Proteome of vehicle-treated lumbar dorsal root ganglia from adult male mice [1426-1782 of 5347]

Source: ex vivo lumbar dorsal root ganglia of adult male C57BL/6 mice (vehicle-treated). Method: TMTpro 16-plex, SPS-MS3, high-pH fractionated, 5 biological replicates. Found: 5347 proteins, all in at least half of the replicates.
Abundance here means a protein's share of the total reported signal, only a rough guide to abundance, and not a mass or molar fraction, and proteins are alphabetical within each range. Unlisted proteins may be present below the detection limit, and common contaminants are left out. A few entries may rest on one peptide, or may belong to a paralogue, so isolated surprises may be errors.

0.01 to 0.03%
- Aacs
- Abca2
- Acadsb
- Acat2
- Acsl3
- Acyp2
- Adprh
- Ago2
- Agpat4
- Akt1
- Ano10
- Anxa4
- Apeh
- Apex1
- Api5
- Arhgap35
- Arl1
- Arl3
- Arl8b
- Armt1
- Arrb1
- Asap1
- Asl
- Atg7
- Atp13a1
- Atp1b2
- Atp5f1e
- Atp5mg
- Atp6v0d1
- Bag6
- Bloc1s1
- Bpnt2
- Brox
- C1qbp
- Cacnb1
- Cad
- Cadm1
- Camk1
- Camk2g
- Camp
- Capns1
- Capzb
- Cbr1
- Ccdc51
- Cd200
- Cers2
- Cfh
- Cherp
- Chordc1
- Clptm1
- Cmpk1
- Cmtm5
- Cnot1
- Cnst
- Cntn2
- Cntnap2
- Col15a1
- Col28a1
- Colgalt1
- Cops3
- Coq6
- Cotl1
- Cox6b1
- Cpne2
- Cr1l
- Crip2
- Crot
- Csnk1d
- Csnk2a1
- Ctnna2
- Ctsl
- Cttn
- Cul1
- Cul2
- Cux1
- Cyb5r1
- Cyp20a1
- Dbi
- Dbn1
- Dclk1
- Dctn4
- Dctn6
- Ddx46
- Dffa
- Dgkh
- Dgki
- Dhodh
- Dhrs7b
- Dip2b
- Dkc1
- Dnaja1
- Dnajb2
- Dnajc8
- Dop1b
- Dync1i1
- Eci2
- Eef1e1
- Efhd1
- Eftud2
- Ehd3
- Eif4a1
- Elob
- Epb41
- Epb42
- Ephb2
- Epn2
- Ergic3
- Ermp1
- Exoc3
- Extl2
- Fgf1
- Fis1
- Fmr1
- Fn1
- Fsd1
- Gaa
- Gak
- Galnt17
- Gclm
- Gcsh
- Ggct
- Ggt7
- Gmfb
- Gna12
- Gnai1
- Gng12
- Golim4
- Golm2
- Grk2
- Gsr
- Gss
- H1-5
- H4c1
- Habp4
- Hexa
- Hhatl
- Hip1r
- Hnrnpc
- Hnrnph1
- Hpx
- Hspa12b
- Il1rap
- Inf2
- Inpp1
- Inpp5a
- Iqsec1
- Itm2c
- Jam3
- Kcnab2
- Kifap3
- Klhl41
- Kpna4
- Kras
- Kyat3
- Lactb2
- Lancl2
- Ldb3
- Lgi3
- Lrpap1
- Lrrc57
- Lrrc8c
- Lrsam1
- Lsamp
- Lss
- Ltn1
- Luc7l2
- Lztfl1
- Magt1
- Mark3
- Mccc1
- Mcts1
- Metap1
- Mfn2
- Mical1
- Mogs
- Mpo
- Mras
- Mrps2
- Mrps5
- Mtmr6
- Mtmr9
- Mycbp
- Naalad2
- Nampt
- Nans
- Naxe
- Ncald
- Ndufa3
- Ndufaf2
- Nedd4l
- Nek1
- Nfs1
- Ngp
- Nipsnap2
- Nono
- Nsdhl
- Nt5c
- Nucb2
- Ogfr
- Ogt
- Oplah
- Optn
- Os9
- Osbpl1a
- Osbpl9
- Ostf1
- Oxsr1
- Pcmt1
- Pcnp
- Pcp4l1
- Pcsk1n
- Pcyox1l
- Pdap1
- Pfdn1
- Pfdn2
- Pfn3
- Phldb1
- Phyhipl
- Picalm
- Pitpnb
- Pitpnm2
- Plaat3
- Plbd2
- Plcd1
- Plxnb1
- Plxnb2
- Ppfibp1
- Ppm1g
- Ppp1r12a
- Ppp2r2a
- Ppp2r5c
- Ppp6r3
- Prkar1a
- Prpsap1
- Psma2
- Psmb1
- Psmd4
- Ptcd3
- Ptges3
- Ptgfrn
- Ptms
- Ptpa
- Ptpn1
- Ptpn11
- Rab3gap1
- Ranbp3
- Rap1a
- Rbp1
- Reep2
- Rgs7
- Rhot1
- Rnf14
- Rnf214
- Rp2
- Rpl11
- Rpl24
- Rpl35
- Rps11
- Rps15a
- Rps18
- Rps24
- Rps6ka3
- Rragc
- Ryr2
- S100a11
- S100a13
- Sardh
- Sbf1
- Scamp1
- Scfd2
- Scn11a
- Sdf4
- Sdhc
- Sec13
- Septin3
- Serping1
- Sgpp1
- Sgta
- Sh3bgrl
- Slc12a4
- Slc12a5
- Slc25a10
- Slc25a20
- Slc25a24
- Slc27a1
- Slc33a1
- Slc35b2
- Slc44a2
- Slc4a4
- Slc6a11
- Smarca2
- Smu1
- Snca
- Snrpb
- Sntb2
- Snx18
- Snx6
- Spart
- Spryd4
- Srgap3
- Sri
- St8sia3
- Stbd1
- Steap3
- Stk10
- Stx1a
- Sugt1
- Supt16h
- Sv2b
- Syn2
- Tecpr1
- Tecr
- Tfam
- Tgoln1
- Timm10
- Timm44
- Tmed4
- Tmed9
- Tmem214
- Tmem30a
- Tmod2
- Tmx1
- Tmx4
- Tnni1
- Tor1a
- Tor1aip1
- Tpd52
- Tpd52l2
- Trappc11
- Trappc4
- Tspan15
- Ttc7b
- Twf1
- Ube2j1
- Ube2v1
- Ubfd1
- Ubl3
- Ubqln2
- Ugt8
- Uqcc2
- Uqcrh
- Usp15
- Usp8
- Vamp2
- Vapa
- Vps26a
- Vps33a
- Vps45
- Vps51
- Wasf2
- Washc2
- Wdr11
- Wdr7
- Xpnpep1
- Ybx1
- Ykt6
- Zfpl1